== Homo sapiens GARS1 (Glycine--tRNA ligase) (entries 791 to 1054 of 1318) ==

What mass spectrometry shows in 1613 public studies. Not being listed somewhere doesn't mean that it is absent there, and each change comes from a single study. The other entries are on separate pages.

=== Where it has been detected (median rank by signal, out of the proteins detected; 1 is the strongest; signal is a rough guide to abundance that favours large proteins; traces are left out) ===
- meningioma — no. 960 of 2100 (1 study)
- PEO1 cells — no. 1600 of 6300 (1 study)
- meninges — no. 1100 of 2800 (2 studies, 740 to 1400)
- bone marrow — no. 1300 of 3800 (2 studies, 1200 to 1400)
- placental villi — no. 1200 of 3200 (1 study)
- thoracic aorta — no. 1700 of 6800 (1 study)
- anus — no. 1100 of 2600 (1 study)
- saliva (microbial community with Homo sapiens) — no. 720 of 1100 (1 study)
- SiHa cells — no. 810 of 1400 (1 study)
- myocardium — no. 1100 of 2800 (1 study)
- CuFi-5 cells — no. 1300 of 3700 (1 study)
- urine — no. 1000 of 2300 (1 study)
- nasal epithelium ALI culture (Homo sapiens with Severe acute respiratory syndrome coronavirus 2) — no. 1400 of 4300 (1 study)
- tear fluid and conjunctival cells — no. 710 of 1100 (1 study)
- femoral artery — no. 1300 of 3600 (1 study)
- hepatocytes — no. 1300 of 3500 (7 studies, 760 to 1800)
- skull bone marrow — no. 1500 of 4300 (1 study)
- stem cell-derived islets — no. 1500 of 4700 (1 study)
- gingival crevicular fluid (Homo sapiens with microbial community) — no. 1100 of 2500 (1 study)
- prostate tumor xenograft — no. 870 of 1500 (1 study)
- nasal epithelium ALI culture — no. 1500 of 4300 (1 study)
- placental villi (Homo sapiens with Zika virus) — no. 1300 of 3200 (1 study)
- anterior lens capsule — no. 1700 of 5500 (1 study)
- amniotic fluid cells — no. 1200 of 2700 (1 study)
- aortic valve — no. 1400 of 3800 (1 study)
- colon submucosa/wall — no. 1300 of 3000 (1 study)
- HBLAK cells — no. 1100 of 2400 (1 study)
- Purkinje cells — no. 1400 of 3400 (1 study)
- semen — no. 990 of 1800 (1 study)
- frontal lobe — no. 1300 of 3000 (1 study)
- left ventricle — no. 1700 of 5000 (5 studies, 950 to 2300)
- nasal secretions — no. 880 of 1400 (1 study)
- skin mast cells — no. 1300 of 2900 (1 study)
- ileum — no. 1400 of 3500 (1 study)
- skeletal muscle — no. 1200 of 2400 (12 studies, middle half 1100 to 1500)
- melanoma tumor — no. 1300 of 2700 (1 study)
- right ventricle myocardium — no. 1200 of 2600 (1 study)
- upper respiratory tract swabs (Homo sapiens with Severe acute respiratory syndrome coronavirus 2) — no. 840 of 1200 (1 study)
- naive B cells — no. 1100 of 1800 (1 study)
- amnion — no. 1100 of 2100 (1 study)
- air-liquid interface bronchial epithelial cultures (Homo sapiens with Rhinovirus C) — no. 1100 of 1900 (1 study)
- occipital artery — no. 1600 of 4200 (1 study)
- HFE145 cells — no. 1300 of 2400 (1 study)
- bile duct — no. 1700 of 4600 (1 study)
- pheochromocytoma cells — no. 1600 of 3600 (1 study)
- soleus muscle — no. 1800 of 4700 (2 studies, 1300 to 2400)
- adipose tissue mast cells — no. 1500 of 3000 (1 study)
- right atrial appendage — no. 1700 of 3900 (1 study)
- visceral adipose tissue — no. 1300 of 2400 (2 studies, 1200 to 1500)
- adrenal medulla — no. 1300 of 2400 (1 study)
- interventricular septum — no. 2000 of 5400 (1 study)
- left ventricle myocardium — no. 1400 of 2700 (2 studies, 1200 to 1700)
- VL-17A cells — no. 2100 of 6100 (1 study)
- distal colon — no. 1100 of 1600 (1 study)
- trigeminal ganglion — no. 1400 of 2300 (1 study)
- kidney organoids — no. 1800 of 3800 (2 studies, 1000 to 2500)
- craniopharyngioma — no. 1800 of 3600 (1 study)
- decidua — no. 1300 of 1900 (1 study)
- honeycomb cyst airway — no. 1800 of 3500 (1 study)
- cortical plate — no. 1500 of 2600 (1 study)
- infrarenal aorta — no. 1500 of 2300 (1 study)
- HMC3 cells — no. 2700 of 8100 (2 studies, 1400 to 4000)
- type 2 skeletal muscle fibers — no. 1300 of 1900 (1 study)
- spleen — no. 1700 of 3200 (1 study)
- temporal artery — no. 2000 of 4200 (1 study)
- kidney tubules — no. 2200 of 5000 (1 study)
- VM-Cub-1 cells — no. 1500 of 2400 (1 study)
- prostate — no. 1600 of 2500 (3 studies, 1400 to 2700)
- intestine — no. 1600 of 2600 (1 study)
- ventricular zone — no. 1700 of 2600 (1 study)
- epithelium overlying fibroblastic foci — no. 1700 of 2500 (1 study)
- skin tumor — no. 2800 of 6500 (1 study)
- NCI-H1975 cells — no. 2600 of 5500 (2 studies, 130 to 5100)
- intracellular in epithelial cells (Pseudomonas aeruginosa with Homo sapiens) — no. 2300 of 4200 (1 study)
- mammary xenograft tumor (Homo sapiens with Mus musculus) — no. 3600 of 8100 (1 study)
- blood — no. 2300 of 3400 (1 study)
- telencephalic organoids — no. 3200 of 5900 (1 study)
- BLM cells — no. 4300 of 7700 (1 study)
- SK-MEL-147 cells — no. 5300 of 8000 (1 study)

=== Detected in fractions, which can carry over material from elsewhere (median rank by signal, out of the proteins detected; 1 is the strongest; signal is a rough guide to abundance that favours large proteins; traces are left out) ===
- iPSC-derived cortical neurons, insoluble fraction — no. 18 of 3200 (1 study)
- fibroblasts, cytosol — no. 77 of 6100 (1 study)
- fibroblasts, cytosol (Homo sapiens with Murine respirovirus) — no. 81 of 5900 (1 study)
- K562 cells, NP-40-soluble fraction — no. 120 of 5400 (1 study)
- MT-2 cells, culture medium (Homo sapiens with human T-lymphotropic virus 1) — no. 49 of 830 (1 study)
- MHCCLM3 cells, extracellular vesicles — no. 74 of 1500 (1 study)
- MDA-MB-231 cells, sheddome supernatant — no. 88 of 2100 (1 study)
- naive pluripotent stem cells, chromatin — no. 150 of 5600 (1 study)
- MHCC97L cells, extracellular vesicles — no. 82 of 1500 (1 study)
- KM12L4a cells, culture medium — no. 120 of 2700 (1 study)
- LN-308 cells, culture medium — no. 80 of 1100 (1 study)
- MDA-MB-468 cells, culture medium — no. 120 of 2400 (1 study)
- HEK293T cells, gel filtration complex fractions — no. 100 of 1500 (1 study)
- engineered vascular tissue, ECM-enriched extract (guanidine) — no. 240 of 7800 (1 study)
- SUIT-2 cells, culture medium — no. 120 of 1900 (1 study)
- K562 cells, lysosomal insoluble fraction — no. 170 of 3600 (1 study)
- JEG-3 cells, extracellular vesicles (Homo sapiens with Zika virus) — no. 120 of 1600 (1 study)
- fetal cortex cerebroids, cellular CHAPS-soluble fraction — no. 150 of 2700 (1 study)
- HNSCC cell lines, culture medium — no. 160 of 3000 (1 study)
- pancreatic cancer cell lines, cell surface — no. 180 of 3600 (1 study)
- HepG2 cells, mitochondria — no. 120 of 1700 (1 study)
- DiFi cells, extracellular nanoparticles — no. 110 of 1300 (1 study)
- Jurkat cells, extracellular vesicles — no. 170 of 3100 (2 studies, 160 to 180)
- pancreatic stellate cells, culture medium — no. 140 of 2100 (1 study)
- engineered vascular tissue, soluble extract — no. 280 of 8100 (1 study)
- IMR-90 cells, soluble fraction — no. 270 of 7100 (1 study)
- RKO cells, culture medium — no. 150 of 2200 (1 study)
- vascular smooth muscle cells, extracellular vesicles — no. 200 of 3900 (1 study)
- MIHA cells, extracellular vesicles — no. 140 of 1800 (1 study)
- SH-SY5Y cells, mitochondria — no. 180 of 3000 (1 study)
- HEK293T cells, microsomes — no. 270 of 6400 (1 study)
- MEG-01 cells, secretome — no. 170 of 2300 (1 study)
- lung cancer cell lines, culture medium — no. 230 of 4100 (1 study)
- Expi293F cells, extracellular vesicles — no. 190 of 2900 (1 study)
- colorectal cancer cell lines, culture medium — no. 230 of 4100 (1 study)
- MDS-L cells, nucleus — no. 180 of 2400 (1 study)
- L363 cells, cell surface — no. 200 of 3000 (1 study)
- MIA PaCa-2 cells, soluble fraction — no. 170 of 2000 (1 study)
- HCT116 cells, cytoplasm — no. 210 of 3000 (2 studies, 160 to 250)
- cancer-associated fibroblasts, culture medium — no. 240 of 4100 (1 study)
- JEG-3 cells, extracellular vesicles — no. 150 of 1600 (1 study)
- cerebral cortex, synaptoneurosomes — no. 280 of 5400 (1 study)
- HIPEC cells, extracellular vesicles (Homo sapiens with Human betaherpesvirus 5) — no. 180 of 2300 (1 study)
- HEK293 cells, cytosol — no. 190 of 2200 (2 studies, 110 to 260)
- MDA-MB-231 cells, culture medium — no. 210 of 2700 (3 studies, 120 to 280)
- fetal cortex cerebroids, insoluble extracellular matrix fraction — no. 210 of 2500 (1 study)
- brain microvascular endothelial cells, culture medium — no. 170 of 1700 (1 study)
- U937 cells, culture medium — no. 190 of 2100 (1 study)
- Huh7 cells, culture medium — no. 160 of 1400 (1 study)
- HUVEC, culture medium — no. 240 of 3100 (1 study)
- PC-3 cells, extracellular vesicles — no. 280 of 3600 (1 study)
- LNCaP cells, extracellular vesicles — no. 290 of 3800 (1 study)
- iPSC-derived astrocytes, extracellular vesicles — no. 280 of 3600 (1 study)
- adipose-derived mesenchymal stromal cells, culture medium — no. 290 of 3700 (2 studies, 210 to 370)
- BxPC-3 cells, extracellular vesicles — no. 290 of 3600 (2 studies, 160 to 410)
- SiHa cells, cytoplasm — no. 220 of 2200 (1 study)
- cancer-associated myofibroblasts, culture medium — no. 160 of 1000 (1 study)
- foreskin fibroblasts, cytoplasm — no. 380 of 5900 (1 study)
- primary NK cells, extracellular vesicles — no. 210 of 1700 (1 study)
- glioblastoma cells, culture medium — no. 250 of 2300 (2 studies, 210 to 280)
- retina, lysis buffer extract — no. 340 of 4400 (1 study)
- HS-5 cells, culture medium — no. 230 of 1900 (1 study)
- MDA-MB-231 cells, cytosol — no. 340 of 4200 (1 study)
- fetal cortex cerebroids, soluble ECM fraction — no. 280 of 2800 (1 study)
- HEK293F cells, cytoplasm — no. 410 of 5700 (1 study)
- K562 cells, mitochondria — no. 300 of 3100 (1 study)
- HIPEC cells, extracellular vesicles — no. 260 of 2200 (1 study)
- MOLM-13 cells, mitochondria — no. 250 of 2100 (1 study)
- HCT116 cells, culture medium — no. 270 of 2400 (2 studies, 260 to 280)
- HEK293 cells, culture medium — no. 240 of 1900 (2 studies, 200 to 280)
- AMO-1 cells, cell surface — no. 280 of 2600 (3 studies, 270 to 780)
- HUVEC, extracellular matrix deposit — no. 230 of 1700 (1 study)
- virions (Human betaherpesvirus 5 with Homo sapiens) — no. 260 of 2300 (2 studies, 250 to 280)
- MIA PaCa-2 cells, culture medium — no. 280 of 2500 (3 studies, 160 to 290)
- K562 cells, lysosomes — no. 340 of 3700 (1 study)
- HBEC34-KT cells, culture medium — no. 400 of 5000 (1 study)
- breast fibroblasts, extracellular vesicles — no. 190 of 1100 (1 study)
- pancreatic cancer cell lines, culture medium — no. 310 of 2900 (2 studies, 180 to 440)
- LAPC-4 cells, extracellular vesicles — no. 440 of 5600 (1 study)
- HCT116 cells, mitochondria — no. 180 of 1000 (1 study)
- MT-2 cells, extracellular vesicles (Homo sapiens with human T-lymphotropic virus 1) — no. 140 of 570 (1 study)
- IGR37 cells, insoluble secretome fraction — no. 120 of 420 (1 study)
- MCF-7 cells, extracellular vesicles — no. 270 of 2000 (4 studies, 38 to 450)
- SW480 cells, extracellular vesicles — no. 240 of 1600 (2 studies, 240 to 250)
- pancreatic ductal adenocarcinoma cells, secretome — no. 340 of 3100 (1 study)
- C-33 A cells, cytoplasm — no. 290 of 2300 (1 study)
- plasma cells, cell surface — no. 360 of 3500 (1 study)
- H1703 cells, culture medium — no. 210 of 1100 (1 study)
- MOLM-14 cells, extracellular vesicles — no. 330 of 2800 (1 study)
- KE-37 cells, centrosomes — no. 340 of 3000 (1 study)
- K562 cells, extracellular vesicles — no. 260 of 1700 (2 studies, 220 to 300)
- HT-29 cells, extracellular vesicles — no. 300 of 2300 (1 study)
- endothelial cells, soluble fraction — no. 150 of 530 (1 study)
- COLO 205 cells, culture medium — no. 300 of 2200 (1 study)
- HT-29 cells, culture medium — no. 300 of 2200 (1 study)
- LoVo cells, extracellular vesicles — no. 290 of 2000 (1 study)
- BxPC-3 cells, extracellular vesicles (Homo sapiens with Rattus norvegicus) — no. 200 of 960 (1 study)
- PANC-1 cells, culture medium — no. 270 of 1600 (3 studies, 190 to 360)
- angular gyrus, Sarkosyl-soluble fraction — no. 430 of 4000 (1 study)
- brain microvascular endothelial cells, extracellular vesicles — no. 260 of 1500 (2 studies, 260 to 280)
- trophectoderm stem cells, extracellular vesicles — no. 320 of 2300 (1 study)
- LoVo cells, culture medium — no. 310 of 2100 (1 study)
- PC-3 cells, membranes — no. 460 of 4600 (1 study)
- HPDE cells, culture medium — no. 310 of 2000 (1 study)
- HCT116 cells, extracellular vesicles — no. 300 of 1800 (1 study)
- HEK293T cells, culture medium — no. 280 of 1600 (1 study)
- iPSC-derived astrocytes, extracellular vesicles (Homo sapiens with JC polyomavirus) — no. 430 of 3600 (1 study)
- Man-13 embryonic stem cells, culture medium — no. 340 of 2300 (1 study)
- HEK293T cells, lysosomes — no. 370 of 2600 (1 study)
- U2OS cells, mitochondrial membranes — no. 440 of 3600 (1 study)
- stem cells from human exfoliated deciduous teeth, culture medium — no. 340 of 2100 (1 study)
- PANC-1 cells, extracellular vesicles — no. 380 of 2500 (1 study)
- mesenchymal stromal cells, extracellular vesicles — no. 350 of 2200 (1 study)
- SW480 cells, culture medium — no. 450 of 3700 (2 studies, 310 to 600)
- COLO 205 cells, extracellular vesicles — no. 340 of 2100 (1 study)
- Huh7 cells, polysomes (Homo sapiens with Zika virus) — no. 240 of 960 (1 study)
- bone marrow mesenchymal stromal cells, culture medium — no. 340 of 1900 (1 study)
- angular gyrus, sarkosyl-insoluble fraction — no. 670 of 7500 (1 study)
- bronchial epithelial cells, mucus — no. 490 of 4000 (1 study)
- fibroblasts, culture medium — no. 320 of 1700 (1 study)
- HEK293F cells, cytosol — no. 430 of 2900 (1 study)
- LS1034 cells, culture medium — no. 600 of 5700 (1 study)
- HEK293T cells, extracellular vesicles — no. 370 of 2100 (3 studies, 360 to 790)
- MDA-MB-231 cells, extracellular vesicles — no. 360 of 2000 (4 studies, 48 to 610)
- nasal epithelial cells, mucus — no. 510 of 4000 (1 study)
- HEK293 cells, soluble fraction — no. 540 of 4300 (1 study)
- brain microvascular endothelial cells, extracellular vesicles (Homo sapiens with Escherichia coli) — no. 280 of 1200 (1 study)
- RPMI 8226 cells, cell surface — no. 440 of 2900 (2 studies, 420 to 470)
- Huh7 cells, polysomes — no. 260 of 990 (1 study)
- pancreatic stellate cells, cell surface — no. 350 of 1800 (1 study)
- HEK293T cells, FUS droplets — no. 410 of 2400 (1 study)
- pancreatic cancer cell lines, nucleus — no. 460 of 2800 (1 study)
- pancreatic cancer cells, culture medium — no. 320 of 1300 (1 study)
- white matter, extracellular vesicles — no. 520 of 3500 (1 study)
- apoptotic bodies, extracellular vesicles — no. 420 of 2200 (1 study)
- HCT116 cells, nucleus — no. 570 of 4100 (2 studies, 530 to 620)
- virions (Zaire ebolavirus with Homo sapiens) — no. 520 of 3300 (1 study)
- pancreatic cancer stem cells, culture medium — no. 340 of 1400 (1 study)
- myotubes, culture medium — no. 450 of 2500 (1 study)
- appendix, lysosome-enriched fraction — no. 420 of 2100 (1 study)
- U2OS cells, mitochondria — no. 420 of 2100 (1 study)
- iPSC-derived astrocytes, culture medium — no. 520 of 3100 (1 study)
- brain, total lysate — no. 300 of 1100 (1 study)
- MIA PaCa-2 cells, cell surface — no. 340 of 1300 (1 study)
- umbilical vein endothelial cells, mitochondria (Homo sapiens with Acinetobacter baumannii) — no. 470 of 2600 (1 study)
- keratinocytes, culture medium — no. 380 of 1600 (1 study)
- CD4+ T cells, extracellular vesicles — no. 300 of 1000 (1 study)
- hippocampus, RIPA buffer extract — no. 610 of 4200 (1 study)
- MDA-MB-231 cells, membranes — no. 620 of 4300 (1 study)
- OE21 cells, culture medium — no. 330 of 1200 (1 study)
- AGS cells, extracellular vesicles (Homo sapiens with Helicobacter pylori) — no. 380 of 1600 (1 study)
- fibroblasts, mitochondria-enriched membranes — no. 530 of 3100 (1 study)
- BLaER1 cells, chromatin — no. 670 of 4800 (1 study)
- Caco-2 cells, culture medium — no. 430 of 2000 (1 study)
- 3D bone model, culture medium — no. 470 of 2300 (1 study)
- KG-1a cells, SMA-resistant membranes — no. 510 of 2700 (1 study)
- H1299 cells, nuclear inclusions — no. 570 of 3300 (1 study)
- NLF cells, plasma membrane — no. 650 of 4300 (1 study)
- breast cancer cell lines, culture medium — no. 380 of 1500 (1 study)
- iPSC-derived motor neurons, synaptosomes — no. 570 of 3300 (1 study)
- U2OS cells, mitochondria-enriched membranes — no. 620 of 3900 (1 study)
- RPE-1 cells, cell-derived extracellular matrix — no. 350 of 1200 (1 study)
- brain, sarkosyl-insoluble fraction — no. 500 of 2500 (1 study)
- RPE1 cells, DNA-protein cross-links — no. 490 of 2200 (1 study)
- platelets, secretome — no. 460 of 1900 (1 study)
- retina, extracellular vesicles — no. 380 of 1300 (1 study)
- hippocampus, lysis buffer extract — no. 690 of 4300 (1 study)
- ASC52telo cells, extracellular vesicles — no. 640 of 3700 (1 study)
- dental pulp stem cells, culture medium — no. 500 of 2300 (1 study)
- HD-MB03 cells, nucleus — no. 500 of 2200 (1 study)
- BEAS-2B cells, cytoplasm — no. 660 of 3800 (1 study)
- AC16 cells, extracellular vesicles — no. 480 of 2000 (1 study)
- metastatic melanoma tissue, extracellular vesicles — no. 840 of 6000 (1 study)
- neutrophils, cytosol — no. 420 of 1500 (1 study)
- breast adipose tissue, extracellular vesicles — no. 520 of 2300 (1 study)
- BJ fibroblasts, protein aggregates — no. 420 of 1500 (1 study)
- HCT116 cells, membranes — no. 650 of 3100 (2 studies, 550 to 760)
- Ewing sarcoma xenograft tumors, plasma membrane (Homo sapiens with Mus musculus) — no. 510 of 1800 (1 study)
- K562 cells, mitochondria soluble fraction — no. 550 of 2200 (1 study)
- stomach, ultrafiltrate below 10 kDa — no. 490 of 1700 (1 study)
- NGP cells, plasma membrane — no. 880 of 5500 (1 study)
- THP-1 cells, culture medium — no. 540 of 2000 (1 study)
- RS4;11 cells, cell surface — no. 640 of 2600 (1 study)
- spinal cord, synaptoneurosomes — no. 930 of 5500 (1 study)
- HEK293T cells, mitochondria — no. 660 of 2800 (3 studies, 530 to 800)